Actopaxin (parvaa), Danio rerio

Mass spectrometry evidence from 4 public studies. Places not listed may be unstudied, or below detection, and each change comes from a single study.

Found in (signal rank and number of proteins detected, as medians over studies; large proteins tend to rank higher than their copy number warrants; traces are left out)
- PAC2 cells | #1100 of 6400 (1 study)
- larval trunk | #1300 of 5700 (1 study)
- endothelial cells | #1100 of 2000 (1 study)
- atrium | #1900 of 5300 (1 study)
- ventricle | #2100 of 5000 (1 study)